# Proteome of spermatozoa from the saltwater crocodile, Crocodylus porosus (1 to 190 of 760)

Spermatozoa from the Australian saltwater crocodile were digested, fractionated and analysed by shotgun mass spectrometry. Capacitation, the maturation sperm undergo in the female tract before they can fertilize, has long been considered a mammalian trait, and this reptile was studied to see how far such post-testicular maturation extends. With few curated crocodile protein sequences available, identifications rely largely on matches to sequences from the American alligator and several birds.

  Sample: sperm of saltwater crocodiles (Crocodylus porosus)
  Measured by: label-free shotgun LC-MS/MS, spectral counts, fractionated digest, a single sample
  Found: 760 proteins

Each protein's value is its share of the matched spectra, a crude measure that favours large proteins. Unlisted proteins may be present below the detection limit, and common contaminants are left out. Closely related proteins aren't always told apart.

| Rank | Gene name | Accession | Protein name | Organism | Abundance (%) |
| --- | --- | --- | --- | --- | --- |
| 1 | TUBB4B | B5G4G7 | Tubulin beta chain | Taeniopygia guttata | 2.3 |
| 2 | Y1Q_0024551 | A0A151NAS2 | Tubulin alpha chain | Alligator mississippiensis | 2.3 |
| 3 | ODF2 | A0A151MFS7 | Outer dense fiber protein 2 | Alligator mississippiensis | 1.4 |
| 4 | ATP5B | A0A151PBG1 | ATP synthase subunit beta | Alligator mississippiensis | 1 |
| 5 | Y1Q_0013497 | A0A151P2Y6 | AAA+ ATPase domain-containing protein | Alligator mississippiensis | 0.97 |
| 6 | SPATC1 | A0A151P497 | Speriolin | Alligator mississippiensis | 0.87 |
| 7 | AKAP4 | A0A151M6A1 | A-kinase anchor protein 4 | Alligator mississippiensis | 0.86 |
| 8 | Y1Q_0008811 | A0A151NB04 | Dynein axonemal heavy chain 7 | Alligator mississippiensis | 0.77 |
| 9 | N308_10387 | A0A093HWW9 | cAMP-dependent protein kinase type I-alpha regulatory subunit | Struthio camelus | 0.73 |
| 10 | Y1Q_0020970 | A0A151M1R3 | Spermatid-specific manchette-related protein 1 | Alligator mississippiensis | 0.66 |
| 11 | ATP5A1 | A0A151MWP5 | ATP synthase subunit alpha | Alligator mississippiensis | 0.66 |
| 12 | FLNB | A0A151NSY5 | Filamin-B | Alligator mississippiensis | 0.65 |
| 13 | Y1Q_0018677 | A0A151NS45 | AAA+ ATPase domain-containing protein | Alligator mississippiensis | 0.64 |
| 14 | Y1Q_0005850 | A0A151M7J4 | Glyceraldehyde-3-phosphate dehydrogenase | Alligator mississippiensis | 0.61 |
| 15 | Y1Q_0000966 | A0A151NE33 | AAA+ ATPase domain-containing protein | Alligator mississippiensis | 0.57 |
| 16 | Y1Q_0005491 | A0A151MEQ2 | Dynein axonemal heavy chain 1 | Alligator mississippiensis | 0.57 |
| 17 | MLF1 | A0A151NB71 | Myeloid leukemia factor 1 | Alligator mississippiensis | 0.56 |
| 18 | TEKT4 | A0A151N2D8 | Tektin | Alligator mississippiensis | 0.51 |
| 19 | Y1Q_0018483 | A0A151N0P3 | carnitine O-palmitoyltransferase | Alligator mississippiensis | 0.48 |
| 20 | Y1Q_0006012 | A0A151N403 | Actin-85C-like | Alligator mississippiensis | 0.48 |
| 21 | RAB2B | A0A151P513 | Ras-related protein Rab-2B | Alligator mississippiensis | 0.48 |
| 22 | N309_15113 | A0A099YXH4 | Actin, cytoplasmic 2 | Tinamus guttatus | 0.48 |
| 23 | TEKT2 | A0A151PGB9 | Tektin | Alligator mississippiensis | 0.48 |
| 24 | AKAP3 | A0A151P6K4 | A-kinase anchor protein 3 | Alligator mississippiensis | 0.47 |
| 25 | PKM | A0A151MLH7 | Pyruvate kinase | Alligator mississippiensis | 0.45 |
| 26 | CCDC158 | A0A151MMY4 | Coiled-coil domain-containing protein 158 isoform C | Alligator mississippiensis | 0.45 |
| 27 | Y1Q_0023137 | A0A151MZ16 | Dynein axonemal heavy chain 12 | Alligator mississippiensis | 0.44 |
| 28 | SPATA18-1 | A0A151PA77 | Mitochondria-eating protein | Alligator mississippiensis | 0.43 |
| 29 | HYDIN | A0A151MSN2 | Hydrocephalus-inducing protein-like protein isoform B | Alligator mississippiensis | 0.42 |
| 30 | ACO2 | A0A151NI99 | Aconitate hydratase, mitochondrial | Alligator mississippiensis | 0.42 |
| 31 | FSCB | A0A151PDZ5 | Fibrous sheath CABYR-binding protein | Alligator mississippiensis | 0.4 |
| 32 | PLCZ1 | A0A151NIQ9 | Phosphoinositide phospholipase C | Alligator mississippiensis | 0.4 |
| 33 | Y1Q_0012914 | A0A151P1S9 | A-kinase anchor 110kDa C-terminal domain-containing protein | Alligator mississippiensis | 0.39 |
| 34 | GPD2 | A0A151M0E1 | Glycerol-3-phosphate dehydrogenase | Alligator mississippiensis | 0.39 |
| 35 | KLHL10 | A0A151PC46 | Kelch-like protein 10 | Alligator mississippiensis | 0.39 |
| 36 | HADHB | A0A151MRA6 | Trifunctional enzyme subunit beta, mitochondrial | Alligator mississippiensis | 0.39 |
| 37 | Y1Q_0017314 | A0A151MZV5 | Acrosin-like | Alligator mississippiensis | 0.39 |
| 38 | TEKT3 | A0A151NVN4 | Tektin | Alligator mississippiensis | 0.38 |
| 39 | ETFB | A0A151MVN0 | Electron transfer flavoprotein subunit beta | Alligator mississippiensis | 0.38 |
| 40 | CAT | A0A151MBG0 | Catalase | Alligator mississippiensis | 0.38 |
| 41 | Y1Q_0014129 | A0A151NX79 | Uncharacterized protein | Alligator mississippiensis | 0.38 |
| 42 | CCDC136 | A0A151M3U3 | Coiled-coil domain-containing protein 136-like | Alligator mississippiensis | 0.38 |
| 43 | DCAF11 | A0A151M4Q4 | DDB1- and CUL4-associated factor 11 | Alligator mississippiensis | 0.36 |
| 44 | N308_00077 | A0A093GRG0 | Tubulin beta chain | Struthio camelus | 0.35 |
| 45 | ACTL9 | A0A151NXK5 | Actin-like protein 9 | Alligator mississippiensis | 0.35 |
| 46 | Y1Q_0015077 | A0A151P8P7 | Histidine kinase/HSP90-like ATPase domain-containing protein | Alligator mississippiensis | 0.34 |
| 47 | GLUD1 | A0A151MTA8 | Glutamate dehydrogenase | Alligator mississippiensis | 0.32 |
| 48 | TEKT5 | A0A151N107 | Tektin | Alligator mississippiensis | 0.32 |
| 49 | Y1Q_0013063 | A0A151NUA9 | Ephrin RBD domain-containing protein | Alligator mississippiensis | 0.32 |
| 50 | Y1Q_0007656 | A0A151NVR8 | E1 ubiquitin-activating enzyme | Alligator mississippiensis | 0.32 |
| 51 | Y1Q_0019431 | A0A151NTQ4 | Transitional endoplasmic reticulum ATPase | Alligator mississippiensis | 0.31 |
| 52 | AAES_116721 | A0A0Q3PQB4 | EF-hand domain-containing protein | Amazona aestiva | 0.31 |
| 53 | Y1Q_0005414 | A0A151MZK0 | 78 kDa glucose-regulated protein | Alligator mississippiensis | 0.31 |
| 54 | TSGA10 | A0A151NXB6 | Testis-specific 10 protein | Alligator mississippiensis | 0.3 |
| 55 | FAHD2A | A0A151LY61 | Fumarylacetoacetate hydrolase domain-containing protein 2A | Alligator mississippiensis | 0.3 |
| 56 | Y1Q_0006752 | A0A151NSW8 | Histone H4 | Alligator mississippiensis | 0.3 |
| 57 | ACTRT3 | A0A151NC67 | Actin-related protein T3 | Alligator mississippiensis | 0.29 |
| 58 | Y1Q_0022594 | A0A151NRC7 | Ig-like domain-containing protein | Alligator mississippiensis | 0.29 |
| 59 | ARMC12 | A0A151N8K6 | Armadillo repeat-containing protein 12 | Alligator mississippiensis | 0.29 |
| 60 | FSIP2 | A0A151MNU1 | Fibrous sheath-interacting protein 2 | Alligator mississippiensis | 0.29 |
| 61 | TEKT1 | A0A151N5N4 | Tektin | Alligator mississippiensis | 0.29 |
| 62 | Y1Q_0006499 | A0A151NKT3 | cAMP-dependent protein kinase | Alligator mississippiensis | 0.29 |
| 63 | DNAI1 | A0A151M1R5 | Dynein axonemal intermediate chain 1 | Alligator mississippiensis | 0.29 |
| 64 | PPP2CA | A0A151M6Y2 | Serine/threonine-protein phosphatase | Alligator mississippiensis | 0.29 |
| 65 | Anapl_09413 | R0L8I2 | Prohibitin | Anas platyrhynchos | 0.29 |
| 66 | Y1Q_0017096 | A0A151MUU0 | Dynein heavy chain 17, axonemal | Alligator mississippiensis | 0.27 |
| 67 | DNAH1 | A0A151MJD1 | Dynein heavy chain 1, axonemal | Alligator mississippiensis | 0.27 |
| 68 | NDUFS1 | A0A151N9B2 | NADH-ubiquinone oxidoreductase 75 kDa subunit, mitochondrial | Alligator mississippiensis | 0.27 |
| 69 | GOT2 | A0A151MSM2 | Aspartate aminotransferase | Alligator mississippiensis | 0.27 |
| 70 | CFAP58 | A0A151NVA7 | Cilia- and flagella-associated protein 58 | Alligator mississippiensis | 0.27 |
| 71 | SPACA1 | A0A151MTX1 | Sperm acrosome membrane-associated protein 1 | Alligator mississippiensis | 0.27 |
| 72 | CUL3 | A0A151NAI8 | Cullin-3 | Alligator mississippiensis | 0.26 |
| 73 | Y1Q_0009004 | A0A151NU74 | Adenylate kinase isoenzyme 1 | Alligator mississippiensis | 0.25 |
| 74 | CCDC14 | A0A151M0X7 | Coiled-coil domain-containing protein 14 | Alligator mississippiensis | 0.25 |
| 75 | Y1Q_0002914 | A0A151MCT8 | Ubiquitin carboxyl-terminal hydrolase | Alligator mississippiensis | 0.25 |
| 76 | CFAP43 | A0A151NV44 | Cilia- and flagella-associated protein 43 | Alligator mississippiensis | 0.25 |
| 77 | OGDHL | A0A151MML0 | 2-oxoglutarate dehydrogenase complex component E1 | Alligator mississippiensis | 0.25 |
| 78 | SLC25A31 | A0A151PE74 | ADP/ATP translocase | Alligator mississippiensis | 0.23 |
| 79 | CCT4 | A0A151MGY7 | T-complex protein 1 subunit delta | Alligator mississippiensis | 0.23 |
| 80 | TCP1 | A0A151M2D6 | T-complex protein 1 subunit alpha | Alligator mississippiensis | 0.23 |
| 81 | Y1Q_0006405 | A0A151NYI2 | Fascin | Alligator mississippiensis | 0.23 |
| 82 | DYNLL1 | A0A151N501 | Dynein light chain | Alligator mississippiensis | 0.23 |
| 83 | N320_02853 | A0A091H2R5 | Clathrin heavy chain 1 | Buceros rhinoceros | 0.23 |
| 84 | ARMC4 | A0A151PCU7 | Armadillo repeat-containing protein 4 | Alligator mississippiensis | 0.23 |
| 85 | HSP108 | A9CPG5 | Endoplasmin | Alligator mississippiensis | 0.23 |
| 86 | Y1Q_0024475 | A0A151NBI9 | long-chain-fatty-acid--CoA ligase | Alligator mississippiensis | 0.23 |
| 87 | CCT5 | A0A151ND33 | T-complex protein 1 subunit epsilon | Alligator mississippiensis | 0.23 |
| 88 | LRRC37A2 | A0A151PBV9 | Leucine-rich repeat-containing protein 37A2 | Alligator mississippiensis | 0.23 |
| 89 | CABYR | A0A151PH99 | Calcium-binding tyrosine phosphorylation-regulated protein | Alligator mississippiensis | 0.23 |
| 90 | ODF1 | A0A151MXV9 | Outer dense fiber protein 1 | Alligator mississippiensis | 0.23 |
| 91 | CFAP57 | A0A151MKT8 | Cilia- and flagella-associated protein 57 | Alligator mississippiensis | 0.22 |
| 92 | Y1Q_0011439 | A0A151LZS8 | Phosphodiesterase | Alligator mississippiensis | 0.22 |
| 93 | Y1Q_0002916 | A0A151MCQ7 | Leucine-rich repeat-containing protein 23 | Alligator mississippiensis | 0.22 |
| 94 | Y1Q_0012976 | A0A151NVT7 | Beta-defensin-like domain-containing protein | Alligator mississippiensis | 0.22 |
| 95 | CCDC105 | A0A151MLX8 | Coiled-coil domain-containing protein 105 | Alligator mississippiensis | 0.22 |
| 96 | Y1Q_0018547 | A0A151ND25 | A-kinase anchor 110kDa C-terminal domain-containing protein | Alligator mississippiensis | 0.22 |
| 97 | RSPH1 | A0A151NQS8 | Radial spoke head 1 homolog | Alligator mississippiensis | 0.22 |
| 98 | CCDC63 | A0A151NSE3 | Coiled-coil domain-containing protein 63 | Alligator mississippiensis | 0.22 |
| 99 | RSPH3 | A0A151M2H0 | Radial spoke head 3-like protein | Alligator mississippiensis | 0.21 |
| 100 | Y1Q_0014478 | A0A151PCY3 | ATP-dependent 6-phosphofructokinase | Alligator mississippiensis | 0.21 |
| 101 | PHB2 | A0A151MCU6 | Prohibitin | Alligator mississippiensis | 0.21 |
| 102 | CCT3 | A0A151NYA3 | T-complex protein 1 subunit gamma | Alligator mississippiensis | 0.21 |
| 103 | Y1Q_0004857 | A0A151NQV2 | Stress-70 protein, mitochondrial | Alligator mississippiensis | 0.21 |
| 104 | Y1Q_0024665 | A0A151NBB1 | A-kinase anchor 110kDa C-terminal domain-containing protein | Alligator mississippiensis | 0.21 |
| 105 | Y1Q_0018735 | A0A151NS50 | aldehyde dehydrogenase (NAD(+)) | Alligator mississippiensis | 0.21 |
| 106 | EFHC2 | A0A151NQH8 | EF-hand domain-containing family member C2 | Alligator mississippiensis | 0.21 |
| 107 | CCDC171 | A0A151P248 | Coiled-coil domain-containing protein 171 isoform A | Alligator mississippiensis | 0.19 |
| 108 | EFCAB1 | A0A151MQ46 | EF-hand calcium-binding domain-containing protein 1 | Alligator mississippiensis | 0.19 |
| 109 | UQCRC2 | A0A151N1I7 | Cytochrome b-c1 complex subunit 2, mitochondrial | Alligator mississippiensis | 0.19 |
| 110 | Y1Q_0017403 | A0A151NTH7 | Proteoglycan 4-like | Alligator mississippiensis | 0.19 |
| 111 | NUP155 | A0A151MWY6 | Nuclear pore complex protein Nup155 | Alligator mississippiensis | 0.19 |
| 112 | KIF9 | A0A151MUQ0 | Kinesin-like protein | Alligator mississippiensis | 0.19 |
| 113 | KPNB1 | U3IRV6 | Karyopherin subunit beta 1 | Anas platyrhynchos | 0.19 |
| 114 | Y1Q_0018743 | A0A151NS93 | Serine/threonine-protein phosphatase | Alligator mississippiensis | 0.19 |
| 115 | RSPH9 | A0A151MHD5 | Radial spoke head protein 9 homolog | Alligator mississippiensis | 0.19 |
| 116 | ACADS | A0A151N4Z1 | Short-chain specific acyl-CoA dehydrogenase, mitochondrial | Alligator mississippiensis | 0.19 |
| 117 | SPEF2 | A0A151MWT7 | Sperm flagellar protein 2 isoform A | Alligator mississippiensis | 0.19 |
| 118 | RUVBL2 | A0A151NKW1 | RuvB-like helicase | Alligator mississippiensis | 0.19 |
| 119 | ATAD3A | A0A151N4F6 | ATPase family AAA domain-containing protein 3A | Alligator mississippiensis | 0.19 |
| 120 | GNB2L1 | E6N1V8 | Small ribosomal subunit protein RACK1 | Gallus gallus | 0.18 |
| 121 | ACTRT2-2 | A0A151N3L4 | Actin-related protein T2 | Alligator mississippiensis | 0.18 |
| 122 | Y1Q_0000374 | A0A151N6D6 | Pyruvate kinase | Alligator mississippiensis | 0.18 |
| 123 | FSCN3 | A0A151NK15 | Fascin | Alligator mississippiensis | 0.18 |
| 124 | AS27_10978 | A0A087QQM7 | Heat shock 70 kDa protein | Aptenodytes forsteri | 0.18 |
| 125 | AAES_131056 | A0A0Q3M2M0 | UPF0468 protein like protein | Amazona aestiva | 0.18 |
| 126 | IMMT | A0A151P939 | MICOS complex subunit MIC60 | Alligator mississippiensis | 0.18 |
| 127 | CCDC39 | A0A151M6A4 | Coiled-coil domain-containing protein 39 | Alligator mississippiensis | 0.18 |
| 128 | CCDC40 | A0A151NKJ4 | Coiled-coil domain-containing protein 40 | Alligator mississippiensis | 0.18 |
| 129 | FAM166A-1 | A0A151MTH0 | Protein FAM166A isoform A | Alligator mississippiensis | 0.18 |
| 130 | SEPT7 | A0A151P2B8 | Septin | Alligator mississippiensis | 0.18 |
| 131 | Y1Q_0002507 | A0A151NBQ6 | Serine/threonine-protein phosphatase | Alligator mississippiensis | 0.18 |
| 132 | SLC25A11 | A0A151MTS9 | Mitochondrial 2-oxoglutarate/malate carrier protein | Alligator mississippiensis | 0.17 |
| 133 | USP7 | H0Z2S9 | Ubiquitin carboxyl-terminal hydrolase 7 | Taeniopygia guttata | 0.17 |
| 134 | N340_01419 | A0A093EFC4 | Solute carrier family 25 member 3 | Tauraco erythrolophus | 0.17 |
| 135 | PDHB | A0A151MKR3 | Pyruvate dehydrogenase E1 component subunit beta | Alligator mississippiensis | 0.17 |
| 136 | CCDC18 | A0A151M553 | Coiled-coil domain-containing protein 18 | Alligator mississippiensis | 0.17 |
| 137 | DLST | A0A151MSZ2 | Dihydrolipoyllysine-residue succinyltransferase component of 2-oxoglutarate dehydrogenase complex, mitochondrial | Alligator mississippiensis | 0.17 |
| 138 | CEP112 | A0A151N2H3 | Centrosomal protein of | Alligator mississippiensis | 0.17 |
| 139 | ACAT1 | A0A151P767 | acetyl-CoA C-acetyltransferase | Alligator mississippiensis | 0.17 |
| 140 | MUT | A0A151NBI7 | Methylmalonyl-CoA mutase, mitochondrial | Alligator mississippiensis | 0.17 |
| 141 | ACSBG1 | A0A151NWJ6 | Long-chain-fatty-acid--CoA ligase ACSBG2 | Alligator mississippiensis | 0.17 |
| 142 | Y1Q_0014158 | A0A151MTW0 | Cilia- and flagella-associated protein 206 | Alligator mississippiensis | 0.17 |
| 143 | KANSL1L | A0A151NAD7 | Long-chain specific acyl-CoA dehydrogenase, mitochondrial | Alligator mississippiensis | 0.17 |
| 144 | HSD17B10 | A0A151M446 | 3-hydroxyacyl-CoA dehydrogenase type-2 | Alligator mississippiensis | 0.17 |
| 145 | CS | A0A151NGC3 | Citrate synthase | Alligator mississippiensis | 0.17 |
| 146 | POC1B | A0A151LYT4 | POC1 centriolar protein-like protein B isoform A | Alligator mississippiensis | 0.16 |
| 147 | Y1Q_0011966 | A0A151NGQ1 | Uncharacterized protein | Alligator mississippiensis | 0.16 |
| 148 | IQUB | A0A151PF28 | IQ and ubiquitin-like domain-containing protein | Alligator mississippiensis | 0.16 |
| 149 | Y956_07499 | A0A091UUZ7 | 60 kDa heat shock protein, mitochondrial | Nipponia nippon | 0.16 |
| 150 | ALDH9A1 | A0A151MIX5 | 4-trimethylaminobutyraldehyde dehydrogenase | Alligator mississippiensis | 0.16 |
| 151 | DJ-1 | Q4W7H5 | Parkinson disease protein 7 homolog | Crocodylus porosus | 0.16 |
| 152 | NSFL1C | A0A151P1G4 | NSFL1 cofactor p47 | Alligator mississippiensis | 0.16 |
| 153 | ACADM | A0A151NJH8 | Medium-chain specific acyl-CoA dehydrogenase, mitochondrial | Alligator mississippiensis | 0.16 |
| 154 | CCDC33-1 | A0A151MAH9 | Coiled-coil domain-containing protein 33 isoform B | Alligator mississippiensis | 0.16 |
| 155 | PRPSAP2 | G1N0G0 | Phosphoribosyl pyrophosphate synthase-associated protein 2 | Meleagris gallopavo | 0.16 |
| 156 | PRKAR2A | A0A151MKS7 | cAMP-dependent protein kinase type II-alpha regulatory subunit | Alligator mississippiensis | 0.16 |
| 157 | ODF3 | A0A151NXX0 | Outer dense fiber protein 3 | Alligator mississippiensis | 0.16 |
| 158 | AK8 | A0A151MFP2 | Adenylate kinase 8 | Alligator mississippiensis | 0.16 |
| 159 | NDUFV1 | A0A151N3C6 | Glutathione S-transferase P | Alligator mississippiensis | 0.16 |
| 160 | Y1Q_0008248 | A0A151N1H7 | Dynein axonemal heavy chain 3 | Alligator mississippiensis | 0.16 |
| 161 | CFAP47 | A0A151NTI2 | Cilia- and flagella-associated protein 47 | Alligator mississippiensis | 0.14 |
| 162 | N300_06258 | A0A091HZ70 | Ubiquitin-ribosomal protein eS31 fusion protein | Calypte anna | 0.14 |
| 163 | DNM1L | A0A151NIC8 | Dynamin-1-like protein | Alligator mississippiensis | 0.14 |
| 164 | EFTUD2 | A0A151NWY6 | Elongation factor 2 | Alligator mississippiensis | 0.14 |
| 165 | Y1Q_0023542 | A0A151MW49 | V-type proton ATPase catalytic subunit A | Alligator mississippiensis | 0.14 |
| 166 | CCT8 | A0A151MDY6 | T-complex protein 1 subunit theta | Alligator mississippiensis | 0.14 |
| 167 | PDCD6IP | A0A151P2J3 | Programmed cell death 6-interacting protein | Alligator mississippiensis | 0.14 |
| 168 | AK9 | A0A151MJS2 | Adenylate kinase 9 | Alligator mississippiensis | 0.14 |
| 169 | RPSA | U3KD08 | Small ribosomal subunit protein uS2 | Ficedula albicollis | 0.14 |
| 170 | IDH3B | A0A1D5P9I3 | Isocitrate dehydrogenase [NAD] subunit, mitochondrial | Gallus gallus | 0.14 |
| 171 | GCDH | A0A151MME4 | Glutaryl-CoA dehydrogenase, mitochondrial | Alligator mississippiensis | 0.14 |
| 172 | CHCHD6-1 | A0A151MJZ0 | MICOS complex subunit MIC25 isoform C | Alligator mississippiensis | 0.14 |
| 173 | CFAP61 | A0A151NDD8 | Cilia- and flagella-associated protein 61 | Alligator mississippiensis | 0.14 |
| 174 | CCT7 | Q5ZJK8 | T-complex protein 1 subunit eta | Gallus gallus | 0.14 |
| 175 | DECR1 | A0A151PH36 | 2,4-dienoyl-CoA reductase [(3E)-enoyl-CoA-producing], mitochondrial | Alligator mississippiensis | 0.14 |
| 176 | DNALI1 | A0A151NG17 | Axonemal dynein light intermediate polypeptide 1 | Alligator mississippiensis | 0.13 |
| 177 | N339_09142 | A0A093EQJ1 | Succinate-CoA ligase subunit beta | Pterocles gutturalis | 0.13 |
| 178 | DNAJC11 | U3J8A5 | DnaJ heat shock protein family (Hsp40) member C11 | Anas platyrhynchos | 0.13 |
| 179 | QRICH2 | A0A151N352 | Glutamine-rich protein 2 | Alligator mississippiensis | 0.13 |
| 180 | LONP1 | A0A151NCD1 | Lon protease homolog, mitochondrial | Alligator mississippiensis | 0.13 |
| 181 | PSMB6 | A0A151NTL8 | Proteasome subunit beta | Alligator mississippiensis | 0.13 |
| 182 | AAES_102756 | A0A0Q3MA11 | Septin | Amazona aestiva | 0.13 |
| 183 | IDH3A | U3K7R7 | Isocitrate dehydrogenase [NAD] subunit, mitochondrial | Ficedula albicollis | 0.13 |
| 184 | COASY | A0A151N9A7 | Bifunctional coenzyme A synthase | Alligator mississippiensis | 0.13 |
| 185 | NPEPPS | A0A151P5U1 | Aminopeptidase | Alligator mississippiensis | 0.13 |
| 186 | SHMT1 | A0A151N2C8 | Serine hydroxymethyltransferase | Alligator mississippiensis | 0.13 |
| 187 | N323_02040 | A0A091LF42 | Dynein axonemal heavy chain 17 | Cathartes aura | 0.13 |
| 188 | F7BAP2 | F7BAP2 |  |  | 0.13 |
| 189 | NDUFS3 | A0A151MB35 | NADH dehydrogenase [ubiquinone] iron-sulfur protein 3, mitochondrial | Alligator mississippiensis | 0.13 |
| 190 | CCDC183 | A0A151MEX9 | Coiled-coil domain-containing protein 183 | Alligator mississippiensis | 0.13 |

The most frequently detected proteins are dominated by the sperm tail: tubulins, axonemal dynein heavy chains, tektins, outer dense fiber protein 2, and the fibrous-sheath scaffolds AKAP4, AKAP3 and FSCB. Mitochondrial energy metabolism (ATP synthase subunits, aconitase, trifunctional enzyme) and acrosomal and egg-activation proteins such as acrosin-like protein and PLCZ1 are also well represented. Because identifications come from related species, some protein names are inferred by homology and may not match the crocodile gene exactly.